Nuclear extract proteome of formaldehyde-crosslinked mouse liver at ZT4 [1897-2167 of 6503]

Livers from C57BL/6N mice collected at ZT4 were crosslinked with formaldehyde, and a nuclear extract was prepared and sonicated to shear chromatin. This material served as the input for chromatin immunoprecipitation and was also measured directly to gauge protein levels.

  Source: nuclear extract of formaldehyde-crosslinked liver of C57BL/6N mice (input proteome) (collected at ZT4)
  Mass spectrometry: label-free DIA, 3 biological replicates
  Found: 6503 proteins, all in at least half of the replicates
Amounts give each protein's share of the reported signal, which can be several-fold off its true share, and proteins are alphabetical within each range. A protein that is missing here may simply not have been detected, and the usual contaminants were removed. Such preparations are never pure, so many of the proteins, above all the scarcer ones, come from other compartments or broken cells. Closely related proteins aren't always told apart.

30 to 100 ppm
Kynurenine/alpha-aminoadipate aminotransferase, mitochondrial (Aadat) [Q9WVM8]: annotated in: mitochondrion; Iron-sulfur clusters transporter ABCB7, mitochondrial (Abcb7) [Q61102]: annotated in: mitochondrion; ATP-binding cassette sub-family D member 2 (Abcd2) [Q61285]: annotated in: peroxisome; Monoacylglycerol lipase ABHD6 (Abhd6) [Q8R2Y0]: annotated in: late endosome membrane and lysosome; Abl interactor 1 (Abi1) [Q8CBW3]: annotated in: cytoplasm and nucleus; Acetyl-CoA carboxylase 2 (Acacb) [E9Q4Z2]: annotated in: mitochondrion; Complex I assembly factor ACAD9, mitochondrial (Acad9) [Q8JZN5]: annotated in: mitochondrion; A disintegrin and metalloproteinase with thrombospondin motifs 1 (Adamts1) [P97857]: annotated in: secreted and extracellular space; Protein ELYS (Ahctf1) [Q8CJF7]: annotated in: chromosome and centromere; Aldose reductase-related protein 2 (Akr1b8) [P45377]: annotated in: cytoplasm; Proline-rich AKT1 substrate 1 (Akt1s1) [Q9D1F4]: annotated in: cytoplasm and cytosol; Aminopeptidase N (Anpep) [P97449]: annotated in: cell membrane; Annexin A7 (Anxa7) [Q07076]; AP-1 complex subunit gamma-1 (Ap1g1) [P22892]: annotated in: Golgi and cytoplasmic vesicle.
Apolipoprotein C-I (Apoc1) [P34928]: annotated in: secreted; ADP-ribosylation factor 5 (Arf5) [P84084]: annotated in: Golgi and cytoplasm; ADP-ribosylation factor GTPase-activating protein 1 (Arfgap1) [Q9EPJ9]: annotated in: cytoplasm and Golgi; Armadillo repeat-containing protein 1 (Armc1) [Q9D7A8]: annotated in: cytoplasm and mitochondrion; Armadillo repeat-containing protein 6 (Armc6) [Q8BNU0]; 60 kDa lysophospholipase (Aspg) [A0JNU3]; Copper transport protein ATOX1 (Atox1) [O08997]; Endoplasmic reticulum transmembrane helix translocase (Atp13a1) [Q9EPE9]: annotated in: endoplasmic reticulum; ATP synthase F(1) complex subunit epsilon, mitochondrial (Atp5f1e) [P56382]: annotated in: mitochondrion; V-type proton ATPase subunit F (Atp6v1f) [Q9D1K2]: annotated in: cytoplasmic vesicle and secretory vesicle; Transcriptional regulator ATRX (Atrx) [Q61687]: annotated in: nucleus and chromosome; Tyrosine-protein kinase BAZ1B (Baz1b) [Q9Z277]: annotated in: nucleus; Biogenesis of lysosome-related organelles complex 1 subunit 4 (Bloc1s4) [Q8VED2]: annotated in: cytoplasm; Vesicle transport protein SEC20 (Bnip1) [Q6QD59]: annotated in: endoplasmic reticulum and mitochondrion.
BCL2/adenovirus E1B 19 kDa protein-interacting protein 3 (Bnip3) [O55003]: annotated in: mitochondrion; Chromobox protein homolog 1 (Cbx1) [P83917]: annotated in: nucleus; Coiled-coil domain-containing protein 22 (Ccdc22) [Q9JIG7]: annotated in: endosome and cytoplasm; Antigen-presenting glycoprotein CD1d1 (Cd1d1) [P11609]: annotated in: cell membrane and endosome membrane; Anaphase-promoting complex subunit CDC26 (Cdc26) [Q99JP4]: annotated in: nucleus; Cyclin-dependent kinase 13 (Cdk13) [Q69ZA1]: annotated in: nucleus; Complement factor H (Cfh) [P06909]: annotated in: secreted; Coiled-coil-helix-coiled-coil-helix domain-containing protein 2 (Chchd2) [Q9D1L0]: annotated in: nucleus and mitochondrion; Charged multivesicular body protein 4b (Chmp4b) [Q9D8B3]: annotated in: cytoplasm and cytosol; Chloride channel CLIC-like protein 1 (Clcc1) [Q99LI2]: annotated in: endoplasmic reticulum; Cytochrome c oxidase assembly factor 7 (Coa7) [Q921H9]: annotated in: mitochondrion; Collagen alpha-1(XIV) chain (Col14a1) [Q80X19]: annotated in: secreted and extracellular space; COP9 signalosome complex subunit 4 (Cops4) [O88544]: annotated in: cytoplasm and nucleus; COP9 signalosome complex subunit 5 (Cops5) [O35864]: annotated in: cytoplasm and cytosol.
Coronin-1A (Coro1a) [O89053]: annotated in: cytoplasm and cytoskeleton; Coronin-7 (Coro7) [Q9D2V7]: annotated in: Golgi and cytoplasmic vesicle; Coactosin-like protein (Cotl1) [Q9CQI6]: annotated in: cytoplasm and cytoskeleton; Casein kinase I isoform alpha (Csnk1a1) [Q8BK63]: annotated in: cytoplasm and cytoskeleton; Casein kinase II subunit alpha' (Csnk2a2) [O54833]: annotated in: nucleus and cytoplasm; Cleavage stimulation factor subunit 2 (Cstf2) [Q8BIQ5]: annotated in: nucleus; Beta-catenin-like protein 1 (Ctnnbl1) [Q9CWL8]: annotated in: nucleus; Protein CUSTOS (Custos) [Q3UY34]: annotated in: nucleus; Steroid 17-alpha-hydroxylase/17,20 lyase (Cyp17a1) [P27786]: annotated in: endoplasmic reticulum and microsome membrane; Cytochrome P450 (Cyp2a22) [B2RXZ2]; Cytochrome P450 2D9 (Cyp2d9) [P11714]: annotated in: endoplasmic reticulum and microsome membrane; Isoform of Q99N18, Cyp4f15 protein (Cyp4f15) [Q8VCA4]; Small ribosomal subunit protein mS29 (Dap3) [Q9ER88]: annotated in: mitochondrion; Decorin (Dcn) [P28654]: annotated in: secreted and extracellular space.
RNA helicase (Ddx23) [D3Z0M9]; Deoxyribose-phosphate aldolase (Dera) [Q91YP3]: annotated in: cytoplasm and cytoplasmic granule; Dihydrofolate reductase (Dhfr) [P00375]: annotated in: mitochondrion and cytoplasm; Short-chain dehydrogenase/reductase 3 (Dhrs3) [O88876]: annotated in: membrane; Dystrophin (Dmd) [P11531]: annotated in: cell membrane and sarcolemma; DnaJ homolog subfamily B member 4 (Dnajb4) [Q9D832]: annotated in: cytoplasm and cell membrane; DnaJ homolog subfamily C member 1 (Dnajc1) [Q61712]: annotated in: endoplasmic reticulum and nucleus; Deoxynucleotidyltransferase terminal-interacting protein 2 (Dnttip2) [Q8R2M2]: annotated in: nucleus and nucleolus; Dihydropyrimidine dehydrogenase [NADP(+)] (Dpyd) [Q8CHR6]: annotated in: cytoplasm; Nondiscriminating glutamyl-tRNA synthetase EARS2, mitochondrial (Ears2) [Q9CXJ1]: annotated in: mitochondrion; Probable rRNA-processing protein EBP2 (Ebna1bp2) [Q9D903]: annotated in: nucleus and nucleolus; Ethylmalonyl-CoA decarboxylase (Echdc1) [Q9D9V3]: annotated in: cytoplasm and cytosol; Eukaryotic translation elongation factor 1 epsilon-1 (Eef1e1) [Q9D1M4]: annotated in: cytoplasm and nucleus; Band 4.1-like protein 2 (Epb41l2) [O70318]: annotated in: cytoplasm and cytoskeleton.
Endoplasmic reticulum aminopeptidase 1 (Erap1) [Q9EQH2]: annotated in: endoplasmic reticulum; ELKS/Rab6-interacting/CAST family member 1 (Erc1) [Q99MI1]: annotated in: cytoplasm and cytoskeleton; Endoplasmic reticulum-Golgi intermediate compartment protein 1 (Ergic1) [Q9DC16]: annotated in: endoplasmic reticulum and Golgi; Endoplasmic reticulum-Golgi intermediate compartment protein 3 (Ergic3) [Q9CQE7]: annotated in: endoplasmic reticulum and Golgi; Exosome complex exonuclease RRP42 (Exosc7) [Q9D0M0]: annotated in: nucleus and nucleolus; Protein FAM91A1 (Fam91a1) [Q3UVG3]: annotated in: Golgi and cytoplasmic vesicle; FERM, ARHGEF and pleckstrin domain-containing protein 1 (Farp1) [F8VPU2]: annotated in: cell membrane and synapse; Fermitin family homolog 2 (Fermt2) [Q8CIB5]: annotated in: cytoplasm and cell cortex; RNA-binding protein FXR1 (Fxr1) [Q61584]: annotated in: cytoplasm and cytoplasmic ribonucleoprotein granule; Gamma-aminobutyric acid receptor-associated protein-like 1 (Gabarapl1) [Q8R3R8]: annotated in: cytoplasmic vesicle and autophagosome; Galactose mutarotase (Galm) [Q8K157]: annotated in: cytoplasm; ARF GTPase-activating protein GIT1 (Git1) [Q68FF6]: annotated in: cytoplasm and presynapse; Glutaredoxin-1 (Glrx) [Q9QUH0]: annotated in: cytoplasm; GMP synthase [glutamine-hydrolyzing] (Gmps) [Q3THK7]: annotated in: cytoplasm and cytosol.
Golgin subfamily A member 2 (Golga2) [Q921M4]: annotated in: Golgi and endoplasmic reticulum; Glutathione S-transferase A2 (Gsta2) [P10648]; Glutathione S-transferase A4 (Gsta4) [P24472]: annotated in: cytoplasm; Histone H3.3C (H3-5) [P02301]: annotated in: nucleus and chromosome; Intracellular hyaluronan-binding protein 4 (Habp4) [Q9JKS5]: annotated in: nucleus and cytoplasm; Histone deacetylase 1 (Hdac1) [O09106]: annotated in: nucleus; High mobility group protein B3 (Hmgb3) [O54879]: annotated in: nucleus and chromosome; Homer protein homolog 1 (Homer1) [Q9Z2Y3]: annotated in: cytoplasm and postsynaptic density; Hippocalcin-like protein 1 (Hpcal1) [P62748]: annotated in: membrane; Histidine-rich glycoprotein (Hrg) [Q9ESB3]: annotated in: secreted; Isocitrate dehydrogenase [NAD] subunit gamma 1, mitochondrial (Idh3g) [P70404]: annotated in: mitochondrion; Indoleamine 2,3-dioxygenase 2 (Ido2) [Q8R0V5]; GTP-binding protein (Ifi47) [Q61635]; Immunoglobulin heavy constant mu (Ighm) [P01872]: annotated in: secreted and cell membrane.
Importin-5 (Ipo5) [Q8BKC5]: annotated in: cytoplasm and nucleus; Ras GTPase-activating-like protein IQGAP1 (Iqgap1) [Q9JKF1]: annotated in: cell membrane and nucleus; Lysine-specific histone demethylase 1A (Kdm1a) [Q6ZQ88]: annotated in: nucleus and chromosome; Importin subunit alpha-4 (Kpna3) [O35344]: annotated in: cytoplasm and nucleus; Keratin, type I cytoskeletal 19 (Krt19) [P19001]; Laminin subunit alpha-1 (Lama1) [P19137]: annotated in: secreted and extracellular space; Ragulator complex protein LAMTOR1 (Lamtor1) [Q9CQ22]: annotated in: lysosome and late endosome membrane; Leucine--tRNA ligase, cytoplasmic (Lars1) [Q8BMJ2]: annotated in: cytoplasm; Plastin-2 (Lcp1) [Q61233]: annotated in: cytoplasm and cytoskeleton; Low-density lipoprotein receptor (Ldlr) [P35951]: annotated in: cell membrane and membrane; Cation-dependent mannose-6-phosphate receptor (M6pr) [P24668]: annotated in: lysosome; Microtubule-actin cross-linking factor 1, isoforms 1/2/3/4 (Macf1) [Q9QXZ0]: annotated in: cytoplasm and cytoskeleton; Ensconsin (Map7) [O88735]: annotated in: cytoplasm and perinuclear region; Microtubule-associated protein RP/EB family member 1 (Mapre1) [Q61166]: annotated in: cytoplasm and cytoskeleton.
Microtubule-associated protein RP/EB family member 2 (Mapre2) [Q8R001]: annotated in: cytoplasm and cytoskeleton; Mitochondrial pyruvate carrier 2 (Mpc2) [Q9D023]: annotated in: mitochondrion; U3 small nucleolar ribonucleoprotein protein MPP10 (Mphosph10) [Q810V0]: annotated in: nucleus and nucleolus; 55 kDa erythrocyte membrane protein (Mpp1) [P70290]: annotated in: cell membrane and cell projection; Myosin phosphatase Rho-interacting protein (Mprip) [P97434]: annotated in: cytoplasm and cytoskeleton; Methylthioribose-1-phosphate isomerase (Mri1) [Q9CQT1]: annotated in: cytoplasm and nucleus; Large ribosomal subunit protein uL13m (Mrpl13) [Q9D1P0]: annotated in: mitochondrion; Large ribosomal subunit protein uL23m (Mrpl23) [O35972]: annotated in: mitochondrion; Large ribosomal subunit protein uL24m (Mrpl24) [Q9CQ06]: annotated in: mitochondrion; Large ribosomal subunit protein uL3m (Mrpl3) [Q99N95]: annotated in: mitochondrion; Large ribosomal subunit protein uL30m (Mrpl30) [Q9D7N6]: annotated in: mitochondrion; Large ribosomal subunit protein mL37 (Mrpl37) [Q921S7]: annotated in: mitochondrion; Large ribosomal subunit protein uL4m (Mrpl4) [Q9DCU6]: annotated in: mitochondrion; Large ribosomal subunit protein mL46 (Mrpl46) [Q9EQI8]: annotated in: mitochondrion.
Large ribosomal subunit protein mL53 (Mrpl53) [Q9D1H8]: annotated in: mitochondrion; Large ribosomal subunit protein mL63 (Mrpl57) [Q9CQF8]: annotated in: mitochondrion; Small ribosomal subunit protein uS12m (Mrps12) [O35680]: annotated in: mitochondrion; Small ribosomal subunit protein bS16m (Mrps16) [Q9CPX7]: annotated in: mitochondrion; Small ribosomal subunit protein uS17m (Mrps17) [Q9CQE3]: annotated in: mitochondrion; Small ribosomal subunit protein uS2m (Mrps2) [Q924T2]: annotated in: mitochondrion; Methylsterol monooxygenase 1 (Msmo1) [Q9CRA4]: annotated in: endoplasmic reticulum; Translation initiation factor IF-3, mitochondrial (Mtif3) [Q9CZD5]: annotated in: mitochondrion; Exosome RNA helicase MTR4 (Mtrex) [Q9CZU3]: annotated in: nucleus and nucleoplasm; Major urinary protein 18 (Mup18/Mup6/Mup11) [A2BIM8]: annotated in: secreted; MYG1 exonuclease (Myg1) [Q9JK81]: annotated in: nucleus and nucleoplasm; Myosin-14 (Myh14) [Q6URW6]; Myosin-6 (Myh6) [Q02566]: annotated in: cytoplasm and myofibril; Myosin light chain kinase, smooth muscle (Mylk) [Q6PDN3]: annotated in: cytoplasm and cell projection.
N-acetyl-D-glucosamine kinase (Nagk) [Q9QZ08]; RNA cytidine acetyltransferase (Nat10) [Q8K224]: annotated in: nucleus and nucleolus; Nck-associated protein 1 (Nckap1) [P28660]: annotated in: cell membrane and cell projection; Nuclear receptor corepressor 1 (Ncor1) [Q60974]: annotated in: nucleus; NADH dehydrogenase [ubiquinone] 1 alpha subcomplex subunit 10, mitochondrial (Ndufa10) [Q99LC3]: annotated in: mitochondrion; NADH dehydrogenase [ubiquinone] 1 beta subcomplex subunit 2, mitochondrial (Ndufb2) [Q9CPU2]: annotated in: mitochondrion; Negative elongation factor A (Nelfa) [Q8BG30]: annotated in: nucleus; Nuclear factor 1 C-type (Nfic) [P70255]: annotated in: nucleus; Nidogen-2 (Nid2) [O88322]: annotated in: secreted and extracellular space; Glucocorticoid receptor (Nr3c1) [P06537]: annotated in: cytoplasm and nucleus; NEDD8 ultimate buster 1 (Nub1) [P54729]: annotated in: nucleus; Protein numb homolog (Numb) [Q9QZS3]: annotated in: cell membrane and endosome membrane; Nuclear pore membrane glycoprotein 210 (Nup210) [Q9QY81]: annotated in: nucleus and nuclear pore complex; Nuclear pore complex protein Nup214 (Nup214) [Q80U93]: annotated in: nucleus and nuclear pore complex.
Nucleoporin p58/p45 (Nup58) [Q8R332]: annotated in: nucleus and nuclear pore complex; Nuclear pore complex protein Nup98-Nup96 (Nup98) [Q6PFD9]: annotated in: nucleus and nuclear pore complex; UDP-N-acetylglucosamine--peptide N-acetylglucosaminyltransferase 110 kDa subunit (Ogt) [Q8CGY8]: annotated in: cytoplasm and nucleus; Oxysterol-binding protein 1 (Osbp) [Q3B7Z2]: annotated in: cytoplasm and cytosol; Oxysterol-binding protein-related protein 9 (Osbpl9) [A2A8Z1]: annotated in: late endosome membrane and Golgi; Oxidoreductase NAD-binding domain-containing protein 1 (Oxnad1) [Q8VE38]; 3-oxoacyl-[acyl-carrier-protein] synthase, mitochondrial (Oxsm) [Q9D404]: annotated in: mitochondrion; Platelet-activating factor acetylhydrolase IB subunit beta (Pafah1b1) [P63005]: annotated in: cytoplasm and cytoskeleton; Palmdelphin (Palmd) [Q9JHU2]: annotated in: cytoplasm and cell projection; Mitochondrial import inner membrane translocase subunit TIM16 (Pam16) [Q9CQV1]: annotated in: mitochondrion; Poly [ADP-ribose] polymerase 1 (Parp1) [P11103]: annotated in: chromosome and nucleus; Protein mono-ADP-ribosyltransferase PARP9 (Parp9) [Q8CAS9]: annotated in: cytoplasm and cytosol; PRKC apoptosis WT1 regulator protein (Pawr) [Q925B0]: annotated in: cytoplasm and nucleus; Phenazine biosynthesis-like domain-containing protein 1 (Pbld1) [Q9DCG6].
Phosphatidylcholine transfer protein (Pctp) [P53808]: annotated in: cytoplasm; Programmed cell death protein 4 (Pdcd4) [Q61823]: annotated in: nucleus and cytoplasm; Phosducin-like protein 3 (Pdcl3) [Q8BVF2]: annotated in: cytoplasm and perinuclear region; [Pyruvate dehydrogenase (acetyl-transferring)] kinase isozyme 2, mitochondrial (Pdk2) [Q9JK42]: annotated in: mitochondrion; PDZ and LIM domain protein 4 (Pdlim4) [P70271]: annotated in: cytoplasm and cytoskeleton; PDZ domain-containing protein 11 (Pdzd11) [Q9CZG9]: annotated in: cytoplasm and cell junction; Peroxisome assembly protein 26 (Pex26) [Q8BGI5]: annotated in: peroxisome; Prefoldin subunit 6 (Pfdn6) [Q03958]; Phosphoglucomutase-1 (Pgm1) [Q9D0F9]: annotated in: cytoplasm; Phosphorylase b kinase gamma catalytic chain, liver/testis isoform (Phkg2) [Q9DB30]; GPI-anchor transamidase component PIGS (Pigs) [Q6PD26]: annotated in: endoplasmic reticulum; Peptidyl-prolyl cis-trans isomerase NIMA-interacting 4 (Pin4) [Q9CWW6]: annotated in: nucleus and nucleolus; Phospholipase A-2-activating protein (Plaa) [P27612]: annotated in: nucleus and cytoplasm; Perilipin-3 (Plin3) [Q9DBG5]: annotated in: lipid droplet and endosome membrane.
Pyridoxine-5'-phosphate oxidase (Pnpo) [Q91XF0]; Polyribonucleotide nucleotidyltransferase 1, mitochondrial (Pnpt1) [Q8K1R3]: annotated in: cytoplasm and mitochondrion; DNA-directed RNA polymerase II subunit RPB2 (Polr2b) [Q8CFI7]: annotated in: nucleus; Liprin-beta-1 (Ppfibp1) [Q8C8U0]: annotated in: cytoplasm and cell cortex; RING-type E3 ubiquitin-protein ligase PPIL2 (Ppil2) [Q9D787]: annotated in: nucleus; Protein phosphatase 1 regulatory subunit 12C (Ppp1r12c) [Q3UMT1]: annotated in: cytoplasm and cytoskeleton; Serine/threonine-protein phosphatase 4 regulatory subunit 2 (Ppp4r2) [Q0VGB7]: annotated in: cytoplasm and cytoskeleton; Prospero homeobox protein 1 (Prox1) [P48437]: annotated in: nucleus; Pre-mRNA-processing factor 6 (Prpf6) [Q91YR7]: annotated in: nucleus and nucleoplasm; Protein PRRC2A (Prrc2a) [Q7TSC1]: annotated in: cytoplasm and nucleus; 26S proteasome non-ATPase regulatory subunit 14 (Psmd14) [O35593]; 26S proteasome non-ATPase regulatory subunit 8 (Psmd8) [Q9CX56]; Focal adhesion kinase 1 (Ptk2) [P34152]: annotated in: cell junction and focal adhesion; Tyrosine-protein phosphatase non-receptor type 11 (Ptpn11) [P35235]: annotated in: cytoplasm.
Partner of Y14 and mago (Pym1) [Q8CHP5]: annotated in: cytoplasm and nucleus; Ras-related protein Rab-31 (Rab31) [Q921E2]: annotated in: early endosome and Golgi; Ras-related protein Rab-5C (Rab5c) [P35278]: annotated in: cell membrane and early endosome membrane; Ras-related protein Rab-6A (Rab6a) [P35279]: annotated in: Golgi and cytoplasmic vesicle; Ras-related C3 botulinum toxin substrate 2 (Rac2) [Q05144]: annotated in: cytoplasm and membrane; RNA-binding protein 15 (Rbm15) [Q0VBL3]: annotated in: nucleus and nucleoplasm; RNA-binding protein 42 (Rbm42) [Q91V81]: annotated in: nucleus and cytoplasm; RNA-binding protein 5 (Rbm5) [Q91YE7]: annotated in: nucleus; RNA-binding motif, single-stranded-interacting protein 1 (Rbms1) [Q91W59]: annotated in: nucleus; RNA binding motif protein, X-linked-like-1 (Rbmxl1) [Q91VM5]: annotated in: nucleus; REST corepressor 3 (Rcor3) [Q6PGA0]: annotated in: nucleus; Rdh16f1 readthrough, RDH16 family member 1 (Rdh16f1) [E9Q9P8]; Transcription factor p65 (Rela) [Q04207]: annotated in: nucleus and cytoplasm; All-trans-retinol 13,14-reductase (Retsat) [Q64FW2]: annotated in: endoplasmic reticulum.
Riboflavin kinase (Rfk) [Q8CFV9]: annotated in: cytoplasm; E3 ubiquitin-protein ligase RNF213 (Rnf213) [E9Q555]: annotated in: cytoplasm and cytosol; E3 ubiquitin-protein ligase BRE1B (Rnf40) [Q3U319]: annotated in: nucleus; Ribosomal RNA processing protein 1 homolog A (Rrp1) [P56183]: annotated in: nucleus and nucleolus; RuvB-like 2 (Ruvbl2) [Q9WTM5]: annotated in: nucleus and nucleoplasm; Histone deacetylase complex subunit SAP18 (Sap18) [O55128]: annotated in: nucleus and cytoplasm; Ribosome maturation protein SBDS (Sbds) [P70122]: annotated in: cytoplasm and nucleus; Secretory carrier-associated membrane protein 3 (Scamp3) [O35609]: annotated in: membrane; 45 kDa calcium-binding protein (Sdf4) [Q61112]: annotated in: Golgi; Protein transport protein Sec16A (Sec16a) [E9QAT4]: annotated in: endoplasmic reticulum and Golgi; Protein transport protein Sec16B (Sec16b) [Q91XT4]: annotated in: endoplasmic reticulum and Golgi; Protein transport protein Sec23B (Sec23b) [Q9D662]: annotated in: cytoplasmic vesicle and copii-coated vesicle membrane; Serine hydrolase-like protein (Serhl) [Q9EPB5]: annotated in: cytoplasm and perinuclear region; Alpha-1-antitrypsin 1-3 (Serpina1c) [Q00896]: annotated in: secreted.
SHC-transforming protein 1 (Shc1) [P98083]: annotated in: cytoplasm and cell junction; Single Ig IL-1-related receptor (Sigirr) [Q9JLZ8]: annotated in: membrane; NAD-dependent protein deacetylase sirtuin-2 (Sirt2) [Q8VDQ8]: annotated in: nucleus and cytoplasm; Mitochondrial glutamate carrier 1 (Slc25a22) [Q9D6M3]: annotated in: mitochondrion; Isoform of Q8R1T4, Solute carrier family 35 (UDP-N-acetylglucosamine (UDP-GlcNAc) transporter), member 3 (Slc35a3) [E9Q3V2]; Sodium-coupled neutral amino acid transporter 3 (Slc38a3) [Q9DCP2]: annotated in: cell membrane and basolateral cell membrane; Electrogenic sodium bicarbonate cotransporter 1 (Slc4a4) [O88343]: annotated in: basolateral cell membrane and cell membrane; Structural maintenance of chromosomes protein 1A (Smc1a) [Q9CU62]: annotated in: nucleus and chromosome; Sorting nexin-1 (Snx1) [Q9WV80]: annotated in: endosome membrane and Golgi; Sorting nexin-12 (Snx12) [O70493]: annotated in: membrane; Sorting nexin-17 (Snx17) [Q8BVL3]: annotated in: cytoplasm and early endosome; Sorting nexin-6 (Snx6) [Q6P8X1]: annotated in: early endosome membrane and cytoplasmic vesicle; Vinexin (Sorbs3) [Q9R1Z8]: annotated in: cell junction and focal adhesion; Signal peptidase complex subunit 1 (Spcs1) [Q9D958]: annotated in: endoplasmic reticulum.
Signal recognition particle 14 kDa protein (Srp14) [P16254]: annotated in: cytoplasm; StAR-related lipid transfer protein 5 (Stard5) [Q9EPQ7]; Succinyl-CoA:glutarate CoA-transferase (Sugct) [Q7TNE1]: annotated in: mitochondrion; F-box-like/WD repeat-containing protein TBL1XR1 (Tbl1xr1) [Q8BHJ5]: annotated in: nucleus; FAST kinase domain-containing protein 4 (Tbrg4) [Q91YM4]: annotated in: mitochondrion; THO complex subunit 1 (Thoc1) [Q8R3N6]: annotated in: nucleus and nucleoplasm; Mitochondrial import inner membrane translocase subunit TIM50 (Timm50) [Q9D880]: annotated in: mitochondrion; Tight junction protein ZO-3 (Tjp3) [Q9QXY1]: annotated in: cell membrane and cell junction; Talin-2 (Tln2) [Q71LX4]: annotated in: cytoplasm and cell junction; Transmembrane 9 superfamily member 4 (Tm9sf4) [Q8BH24]: annotated in: membrane and Golgi; Transmembrane and coiled-coil domain protein 3 (Tmcc3) [Q8R310]: annotated in: endoplasmic reticulum; Transmembrane protein 135 (Tmem135) [Q9CYV5]: annotated in: mitochondrion and peroxisome; Protein disulfide-isomerase TMX3 (Tmx3) [Q8BXZ1]: annotated in: endoplasmic reticulum; Transportin-1 (Tnpo1) [Q8BFY9]: annotated in: cytoplasm and nucleus.
Target of Myb1 membrane trafficking protein (Tom1) [O88746]: annotated in: cytoplasm and endosome membrane; Mitochondrial import receptor subunit TOM20 homolog (Tomm20) [Q9DCC8]: annotated in: mitochondrion; DNA topoisomerase 2-beta (Top2b) [Q64511]: annotated in: nucleus and nucleolus; Tumor protein D54 (Tpd52l2) [Q9CYZ2]; Thioredoxin reductase 2, mitochondrial (Txnrd2) [Q9JLT4]: annotated in: mitochondrion; Ubiquitin-fold modifier-conjugating enzyme 1 (Ufc1) [Q9CR09]; Ubiquitin carboxyl-terminal hydrolase 39 (Usp39) [Q3TIX9]: annotated in: nucleus; Ubiquitin carboxyl-terminal hydrolase 5 (Usp5) [P56399]: annotated in: cytoplasm and stress granule; Vacuolar protein sorting-associated protein 26A (Vps26a) [P40336]: annotated in: cytoplasm and endosome membrane; Vacuolar protein sorting-associated protein 4A (Vps4a) [Q8VEJ9]: annotated in: late endosome membrane and midbody; Tryptophan--tRNA ligase, cytoplasmic (Wars1) [P32921]: annotated in: cytoplasm; WASH complex subunit 2 (Washc2) [Q6PGL7]: annotated in: early endosome membrane and cell membrane; Pre-mRNA-splicing factor SYF1 (Xab2) [Q9DCD2]: annotated in: nucleus; Tyrosine--tRNA ligase, mitochondrial (Yars2) [Q8BYL4]: annotated in: mitochondrion.
YLP motif-containing protein 1 (Ylpm1) [Q9R0I7]: annotated in: nucleus; 14-3-3 protein theta (Ywhaq) [P68254]: annotated in: cytoplasm; Transcriptional repressor protein YY1 (Yy1) [Q00899]: annotated in: nucleus and cytoplasm; Zinc finger CCCH domain-containing protein 18 (Zc3h18) [Q0P678]: annotated in: nucleus; Zinc finger CCCH-type antiviral protein 1 (Zc3hav1) [Q3UPF5]: annotated in: cytoplasm and nucleus.